# Proteins of the liver in wild-type Dahl salt-sensitive rats (rows 1–274 of 7141)

Livers were collected from Dahl salt-sensitive rats, an inbred hypertension-prone strain. These animals are wild type for Mlycd, which encodes malonyl-CoA decarboxylase. This enzyme lowers malonyl-CoA, a lipogenic intermediate that blocks fatty acid entry into mitochondria and serves as the donor for lysine malonylation.

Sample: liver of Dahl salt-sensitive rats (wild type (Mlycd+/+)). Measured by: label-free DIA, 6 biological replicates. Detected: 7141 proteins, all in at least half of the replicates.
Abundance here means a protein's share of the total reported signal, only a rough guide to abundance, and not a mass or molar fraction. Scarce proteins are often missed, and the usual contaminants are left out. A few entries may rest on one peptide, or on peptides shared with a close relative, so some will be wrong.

1. Hemoglobin subunit beta-1 (Hbb); 2.9%
2. Hydroxymethylglutaryl-CoA synthase, mitochondrial (Hmgcs2); 2.3%
3. L-lactate dehydrogenase A chain (Ldha); 2%
4. Histone H4 (H4c2); 1.7%
5. Carbamoyl-phosphate synthase [ammonia], mitochondrial (Cps1); 1.6%
6. Fructose-bisphosphate aldolase B (Aldob); 1.5%
7. ATP synthase F(1) complex subunit alpha, mitochondrial (Atp5f1a); 1.3%
8. Betaine--homocysteine S-methyltransferase 1 (Bhmt); 0.95%
9. Fatty acid-binding protein, liver (Fabp1); 0.94%
10. Aldehyde dehydrogenase, mitochondrial (Aldh2); 0.93%
11. Albumin (Alb); 0.89%
12. 2-iminobutanoate/2-iminopropanoate deaminase (Rida); 0.82%
13. Argininosuccinate synthase (Ass1); 0.76%
14. Hemoglobin subunit alpha-1/2 (Hba1); 0.76%
15. Histone H2A type 2-A (H2ac18); 0.72%
16. Catalase (Cat); 0.72%
17. Elongation factor 1-alpha 1 (Eef1a1); 0.69%
18. Glutamate dehydrogenase 1, mitochondrial (Glud1); 0.66%
19. H1.3 linker histone, cluster member (H4f3); 0.65%
20. ATP synthase F(1) complex catalytic subunit beta, mitochondrial (Atp5f1b); 0.65%
21. Thiosulfate sulfurtransferase (Tst); 0.6%
22. Regucalcin (Rgn); 0.58%
23. Adenosylhomocysteinase (Ahcy); 0.54%
24. Methylmalonate-semialdehyde/malonate-semialdehyde dehydrogenase [acylating], mitochondrial (Aldh6a1); 0.52%
25. Glutathione S-transferase Mu 1 (Gstm1); 0.51%
26. Calreticulin (Calr); 0.5%
27. Heat shock protein HSP 90-beta (Hsp90ab1); 0.5%
28. Electron transfer flavoprotein subunit beta (Etfb); 0.5%
29. Glutathione S-transferase alpha-1 (Gsta1); 0.49%
30. Glutathione S-transferase Mu 2 (Gstm2); 0.49%
31. Peroxiredoxin-1 (Prdx1); 0.47%
32. 3-alpha-hydroxysteroid dehydrogenase (Akr1c9); 0.46%
33. Glyceraldehyde-3-phosphate dehydrogenase (Gapdh); 0.46%
34. 3-ketoacyl-CoA thiolase, mitochondrial (Acaa2); 0.45%
35. Fumarylacetoacetase (Fah); 0.44%
36. Protein disulfide-isomerase A3 (Pdia3); 0.42%
37. Hydroxyacyl-coenzyme A dehydrogenase, mitochondrial (Hadh); 0.41%
38. 60 kDa heat shock protein, mitochondrial (Hspd1); 0.41%
39. Ornithine transcarbamylase, mitochondrial (Otc); 0.41%
40. Long-chain-fatty-acid--CoA ligase 1 (Acsl1); 0.4%
41. Superoxide dismutase [Cu-Zn] (Sod1); 0.4%
42. Aspartate aminotransferase, mitochondrial (Got2); 0.39%
43. D-beta-hydroxybutyrate dehydrogenase, mitochondrial (Bdh1); 0.38%
44. Actin, cytoplasmic 2 (Actg1); 0.37%
45. Isocitrate dehydrogenase [NADP] cytoplasmic (Idh1); 0.36%
46. Glycerol-3-phosphate dehydrogenase [NAD(+)], cytoplasmic (Gpd1); 0.36%
47. ADP/ATP translocase 2 (Slc25a5); 0.33%
48. Retinol dehydrogenase 7 (Rdh7); 0.32%
49. 4-hydroxyphenylpyruvate dioxygenase (Hpd); 0.31%
50. UDP-glucuronosyltransferase 2B17 (Ugt2b17); 0.31%
51. Cystathionine gamma-lyase (Cth); 0.3%
52. Catechol O-methyltransferase (Comt); 0.29%
53. 4-trimethylaminobutyraldehyde dehydrogenase (Aldh9a1); 0.28%
54. Pyruvate carboxylase, mitochondrial (Pc); 0.28%
55. Bile acid-CoA:amino acid N-acyltransferase (Baat); 0.28%
56. Heat shock cognate 71 kDa protein (Hspa8); 0.27%
57. Protein disulfide-isomerase (P4hb); 0.27%
58. Elongation factor 2 (Eef2); 0.27%
59. Arginase-1 (Arg1); 0.26%
60. Medium-chain specific acyl-CoA dehydrogenase, mitochondrial (Acadm); 0.26%
61. Choline dehydrogenase, mitochondrial (Chdh); 0.26%
62. 2,4-dienoyl-CoA reductase [(3E)-enoyl-CoA-producing], mitochondrial (Decr1); 0.26%
63. Glutathione S-transferase alpha-3 (Gsta3); 0.25%
64. Aldo-keto reductase family 1 member D1 (Akr1d1); 0.25%
65. Pyruvate kinase (Pkml1); 0.25%
66. Endoplasmin (Hsp90b1); 0.25%
67. Sterol carrier protein 2 (Scp2); 0.25%
68. 2-aminomuconic semialdehyde dehydrogenase (Aldh8a1); 0.25%
69. UDP-glucuronosyltransferase (AC114845.1); 0.24%
70. Trifunctional enzyme subunit beta, mitochondrial (Hadhb); 0.24%
71. Alcohol dehydrogenase 1 (Adh1); 0.24%
72. Electron transfer flavoprotein-ubiquinone oxidoreductase, mitochondrial (Etfdh); 0.23%
73. 1,4-alpha-glucan branching enzyme (Gbe1); 0.23%
74. Long-chain specific acyl-CoA dehydrogenase, mitochondrial (Acadl); 0.23%
75. Peroxisomal trans-2-enoyl-CoA reductase (Pecr); 0.23%
76. Hemoglobin subunit beta-2 (P11517); 0.22%
77. 3-hydroxyacyl-CoA dehydrogenase type-2 (Hsd17b10); 0.22%
78. Malate dehydrogenase, mitochondrial (Mdh2); 0.22%
79. Large ribosomal subunit protein eL6 (Rpl6); 0.22%
80. Tubulin alpha-1B chain (Tuba1b); 0.22%
81. Adenylate kinase 2, mitochondrial (Ak2); 0.22%
82. Keratin, type II cytoskeletal 8 (Krt8); 0.22%
83. Small ribosomal subunit protein eS25 (Rps25); 0.21%
84. 10 kDa heat shock protein, mitochondrial (AC095947.1); 0.21%
85. Triokinase/FMN cyclase (Tkfc); 0.21%
86. Histone H3 (H2bc18); 0.21%
87. Cytochrome P450 2D26 (Cyp2d26); 0.21%
88. Carbonic anhydrase 3 (Ca3); 0.2%
89. Pyruvate kinase PKLR (Pklr); 0.2%
90. Peroxiredoxin-6 (Prdx6); 0.2%
91. Glyoxylate reductase/hydroxypyruvate reductase (Grhpr); 0.2%
92. Uricase (Uox); 0.2%
93. Fatty acid synthase (Fasn); 0.2%
94. Keratin, type I cytoskeletal 19 (Krt19); 0.2%
95. Delta-1-pyrroline-5-carboxylate dehydrogenase, mitochondrial (Aldh4a1); 0.19%
96. Endoplasmic reticulum chaperone BiP (Hspa5); 0.19%
97. Glycogen phosphorylase, liver form (Pygl); 0.19%
98. Cytochrome c oxidase subunit 5A, mitochondrial (Cox5a); 0.19%
99. Sorbitol dehydrogenase (Sord); 0.19%
100. Dimethylglycine dehydrogenase, mitochondrial (Dmgdh); 0.18%
101. Pterin-4-alpha-carbinolamine dehydratase (Pcbd1); 0.18%
102. Large ribosomal subunit protein uL30 (Rpl7); 0.18%
103. Small ribosomal subunit protein uS4 (Rps9); 0.18%
104. Serotransferrin (Tf); 0.17%
105. Electrogenic aspartate/glutamate antiporter SLC25A13, mitochondrial (Slc25a13); 0.17%
106. Methanethiol oxidase (Selenbp1); 0.17%
107. Peroxisomal multifunctional enzyme type 2 (Hsd17b4); 0.17%
108. Putative protein-lysine deacylase ABHD14B (Abhd14b); 0.17%
109. Glutathione peroxidase 1 (Gpx1); 0.17%
110. Cytochrome b5 (Cyb5a); 0.17%
111. Major urinary protein (P02761); 0.17%
112. Malate dehydrogenase, cytoplasmic (Mdh1); 0.16%
113. Small ribosomal subunit protein uS8 (Rps15a); 0.16%
114. Membrane-associated progesterone receptor component 1 (Pgrmc1); 0.16%
115. Fructose-1,6-bisphosphatase 1 (Fbp1); 0.16%
116. Phenylalanine-4-hydroxylase (Pah); 0.16%
117. ATP synthase peripheral stalk subunit b, mitochondrial (Atp5pb); 0.16%
118. Small ribosomal subunit protein uS13 (Rps18); 0.16%
119. Alpha-1-macroglobulin (A1m); 0.16%
120. Alpha-enolase (Eno1); 0.16%
121. Peroxiredoxin-5, mitochondrial (Prdx5); 0.16%
122. ATP synthase peripheral stalk subunit OSCP, mitochondrial (Atp5po); 0.16%
123. NADPH-dependent 3-keto-steroid reductase Hsd3b5 (Hsd3b5); 0.16%
124. Alpha-methylacyl-CoA racemase (Amacr); 0.15%
125. Keratin, type I cytoskeletal 18 (Krt18); 0.15%
126. Isocitrate dehydrogenase [NADP], mitochondrial (Idh2); 0.15%
127. Large ribosomal subunit protein eL27 (Rpl27); 0.15%
128. Cytochrome c oxidase subunit 4 isoform 1, mitochondrial (Cox4i1); 0.15%
129. S-adenosylmethionine synthase isoform type-1 (Mat1a); 0.15%
130. Cytochrome P450 2D10 (Cyp2d10); 0.15%
131. Non-selective voltage-gated ion channel VDAC1 (Vdac1); 0.15%
132. Large ribosomal subunit protein eL13 (Rpl13); 0.15%
133. Small ribosomal subunit protein uS9 (Rps16); 0.15%
134. Small ribosomal subunit protein uS2 (Rpsa); 0.15%
135. Phosphatidylethanolamine-binding protein 1 (Pebp1); 0.14%
136. Small ribosomal subunit protein uS15 (Rps13); 0.14%
137. Isovaleryl-CoA dehydrogenase, mitochondrial (Ivd); 0.14%
138. Cytochrome c, somatic (Cycs); 0.14%
139. Peptidyl-prolyl cis-trans isomerase A (Ppia); 0.14%
140. Trifunctional enzyme subunit alpha, mitochondrial (Hadha); 0.14%
141. Small ribosomal subunit protein uS3 (Rps3); 0.14%
142. Phosphoglycerate kinase 1 (Pgk1); 0.14%
143. NAD(P) transhydrogenase, mitochondrial (Nnt); 0.13%
144. Protein disulfide-isomerase A4 (Pdia4); 0.13%
145. Acyl-CoA-binding protein (Dbi); 0.13%
146. Tubulin beta-4B chain (Tubb4b); 0.13%
147. Prohibitin-2 (Phb2); 0.13%
148. Aldo-keto reductase family 1 member A1 (Akr1a1); 0.13%
149. Long-chain-fatty-acid--CoA ligase 6 (Acsl6); 0.13%
150. Maleylacetoacetate isomerase (Gstz1); 0.13%
151. B2RZD6; 0.13%
152. Epoxide hydrolase 1 (Ephx1); 0.13%
153. Adenylate kinase 4, mitochondrial (Ak4); 0.12%
154. Nucleoside diphosphate kinase B (Nme2); 0.12%
155. Cytochrome P450 2B3 (Cyp2b3); 0.12%
156. Large ribosomal subunit protein uL11 (Rpl12); 0.12%
157. Glycerol kinase (Gk); 0.12%
158. Transketolase (Tkt); 0.12%
159. Glycogen phosphorylase, brain form (Pygb); 0.12%
160. 10-formyltetrahydrofolate dehydrogenase (Aldh1l2); 0.12%
161. D-dopachrome decarboxylase (Ddt); 0.12%
162. Glutathione S-transferase alpha-2 (Gsta2); 0.12%
163. Cytosol aminopeptidase (Lap3); 0.11%
164. A0A8I6AHX1; 0.11%
165. Small ribosomal subunit protein eS19 (Rps19); 0.11%
166. Very long-chain specific acyl-CoA dehydrogenase, mitochondrial (Acadvl); 0.11%
167. Acetyl-CoA acetyltransferase, mitochondrial (Acat1); 0.11%
168. Sulfotransferase 2A1 (Sult2a1); 0.11%
169. Phosphoglucomutase-1 (Pgm1); 0.11%
170. Triosephosphate isomerase (Tpi1); 0.11%
171. ATP synthase F(1) complex subunit gamma, mitochondrial (Atp5f1c); 0.11%
172. 2-Hydroxyacid oxidase 1 (Hao1); 0.11%
173. 3-hydroxyanthranilate 3,4-dioxygenase (Haao); 0.11%
174. Aspartate dehydrogenase domain-containing protein (Aspdh); 0.11%
175. Dihydropteridine reductase (Qdpr); 0.11%
176. Large ribosomal subunit protein eL8 (Rpl7a); 0.11%
177. Liver carboxylesterase 1F (Ces1f); 0.11%
178. Histone H1.1 (H1-1); 0.1%
179. Non-selective voltage-gated ion channel VDAC2 (Vdac2); 0.1%
180. Stress-70 protein, mitochondrial (Hspa9); 0.1%
181. Large ribosomal subunit protein uL24 (Rpl26); 0.1%
182. Omega-amidase NIT2 (Nit2); 0.1%
183. Mitochondrial carrier 2 (Mtch2); 0.1%
184. Succinate dehydrogenase [ubiquinone] iron-sulfur subunit, mitochondrial (Sdhb); 0.1%
185. Large ribosomal subunit protein uL22 (Rpl17); 0.1%
186. Sulfotransferase 1A1 (Sult1a1); 0.1%
187. Peptidyl-prolyl cis-trans isomerase B (Ppib); 0.099%
188. Aldehyde dehydrogenase family 3 member A2 (Aldh3a2); 0.099%
189. Alpha-1-antiproteinase (Serpina1); 0.098%
190. Myosin regulatory light chain RLC-A (Rlc-a); 0.098%
191. Transitional endoplasmic reticulum ATPase (Vcp); 0.098%
192. Tropomyosin alpha-4 chain (Tpm4); 0.097%
193. UDP-glucuronosyltransferase 2B2 (Ugt2b); 0.096%
194. Heat shock protein HSP 90-alpha (Hsp90aa1); 0.096%
195. Dihydrolipoyl dehydrogenase, mitochondrial (Dld); 0.096%
196. Retinol dehydrogenase 16 (Rdh16); 0.096%
197. Aldehyde dehydrogenase X, mitochondrial (Aldh1b1); 0.095%
198. Large ribosomal subunit protein uL5 (Rpl11); 0.095%
199. Dolichyl-diphosphooligosaccharide--protein glycosyltransferase subunit 1 (Rpn1); 0.095%
200. Succinate--CoA ligase [ADP-forming] subunit beta, mitochondrial (Sucla2); 0.094%
201. ATP synthase F(0) complex subunit f, mitochondrial (Atp5mf); 0.094%
202. Formimidoyltransferase-cyclodeaminase (Ftcd); 0.094%
203. 14-3-3 protein gamma (Ywhag); 0.093%
204. 6-phosphogluconate dehydrogenase, decarboxylating (Pgd); 0.093%
205. Cytochrome P450 2A1 (Cyp2a1); 0.093%
206. Calmodulin-1 (Calm1/Calm2/Calm3); 0.092%
207. Argininosuccinate lyase (Asl); 0.092%
208. Protein NDRG2 (Ndrg2); 0.092%
209. Microsomal triglyceride transfer protein large subunit (Mttp); 0.091%
210. Sulfotransferase 1B1 (Sult1b1); 0.09%
211. Dolichyl-diphosphooligosaccharide--protein glycosyltransferase 48 kDa subunit (Ddost); 0.089%
212. Glutathione S-transferase alpha-4 (Gsta4); 0.089%
213. Peroxiredoxin-2 (Prdx2); 0.088%
214. ATP-citrate synthase (Acly); 0.087%
215. Protein disulfide-isomerase A6 (Pdia6); 0.087%
216. Peroxisomal acyl-coenzyme A oxidase 2 (Acox2); 0.087%
217. Tropomyosin beta chain (Tpm2); 0.087%
218. Large ribosomal subunit protein uL15 (Rpl27a); 0.087%
219. ATP synthase peripheral stalk subunit d, mitochondrial (Atp5pd); 0.086%
220. Prohibitin 1 (Phb1); 0.086%
221. Purine nucleoside phosphorylase (Pnp); 0.086%
222. Pyruvate dehydrogenase E1 component subunit beta, mitochondrial (Pdhb); 0.085%
223. C-1-tetrahydrofolate synthase, cytoplasmic (Mthfd1); 0.085%
224. Succinate--CoA ligase [GDP-forming] subunit beta, mitochondrial (Suclg2); 0.085%
225. Heat shock protein 75 kDa, mitochondrial (Trap1); 0.085%
226. Homogentisate 1,2-dioxygenase (Hgd); 0.085%
227. Cytosolic 10-formyltetrahydrofolate dehydrogenase (Aldh1l1); 0.085%
228. Proteasome activator complex subunit 1 (Psme1); 0.084%
229. Mitochondrial carnitine/acylcarnitine carrier protein (Slc25a20); 0.084%
230. Enoyl-CoA delta isomerase 2 (Eci2); 0.084%
231. Cytochrome P450 2C7 (Cyp2c7); 0.084%
232. SR-related CTD-associated factor 11 (Scaf11); 0.084%
233. Alpha-aminoadipic semialdehyde dehydrogenase (Aldh7a1); 0.083%
234. Profilin-1 (Pfn1); 0.083%
235. Aconitate hydratase, mitochondrial (Aco2); 0.083%
236. Cytochrome c oxidase subunit 6C-2 (Cox6c2); 0.083%
237. inorganic diphosphatase (Ppa1); 0.082%
238. Short-chain specific acyl-CoA dehydrogenase, mitochondrial (Acads); 0.082%
239. Thioredoxin (Txn); 0.081%
240. Ubiquitin-like protein FUBI-like (LOC102550534); 0.081%
241. Electron transfer flavoprotein subunit alpha, mitochondrial (Etfa); 0.08%
242. Cytochrome P450 3A2 (Cyp3a2); 0.08%
243. 14-3-3 protein zeta/delta (Ywhaz); 0.08%
244. Polyadenylate-binding protein 1 (Pabpc1); 0.077%
245. Small ribosomal subunit protein uS5 (Rps2); 0.077%
246. Hydroxyacylglutathione hydrolase, mitochondrial (Hagh); 0.076%
247. Carboxylesterase 1D (Ces1d); 0.076%
248. 17-beta-hydroxysteroid dehydrogenase 13 (Hsd17b13); 0.076%
249. UDP-glucuronosyltransferase 1A1 (Ugt1a1); 0.076%
250. Glucose-6-phosphate isomerase (Gpi); 0.075%
251. Serine hydroxymethyltransferase (Shmt2); 0.075%
252. Cytochrome P450 2C11 (Cyp2c11); 0.075%
253. Dihydrolipoyllysine-residue succinyltransferase component of 2-oxoglutarate dehydrogenase complex, mitochondrial (Dlst); 0.075%
254. Elongation factor 1-beta (Eef1b2); 0.075%
255. UDP-glucose 6-dehydrogenase (Ugdh); 0.075%
256. Glutaryl-CoA dehydrogenase, mitochondrial (Gcdh); 0.075%
257. Carboxypeptidase Q (Cpq); 0.075%
258. Adenosine 5'-monophosphoramidase HINT1 (Hint1); 0.075%
259. Cytochrome c-1 (Cyc1); 0.074%
260. Sulfotransferase 1E1 (Sult1e1); 0.074%
261. Dolichyl-diphosphooligosaccharide--protein glycosyltransferase subunit 2 (Rpn2); 0.074%
262. Protein ERGIC-53 (Lman1); 0.074%
263. Urocanate hydratase (Uroc1); 0.073%
264. Cystathionine beta-synthase (Cbs); 0.073%
265. Cytochrome c oxidase subunit 5B, mitochondrial (Cox5b); 0.072%
266. Alcohol dehydrogenase class-3 (Adh5); 0.072%
267. UTP--glucose-1-phosphate uridylyltransferase (Ugp2); 0.072%
268. Large ribosomal subunit protein uL1 (Rpl10a); 0.072%
269. Fatty acid-binding protein 5 (Fabp5); 0.072%
270. Kynurenine/alpha-aminoadipate aminotransferase, mitochondrial (Aadat); 0.072%
271. Small ribosomal subunit protein eS4 (Rps4x); 0.072%
272. B5DF65; 0.071%
273. Heterogeneous nuclear ribonucleoproteins A2/B1 (Hnrnpa2b1); 0.071%
274. Large ribosomal subunit protein uL13 (Rpl13a); 0.07%

Hepatic markers lead the list. They include the ketogenic enzyme HMG-CoA synthase 2, the urea cycle enzymes carbamoyl-phosphate synthase 1, ornithine transcarbamylase and argininosuccinate synthase, and methionine-cycle enzymes such as betaine-homocysteine methyltransferase. Hemoglobin ranks high because the liver holds a lot of blood.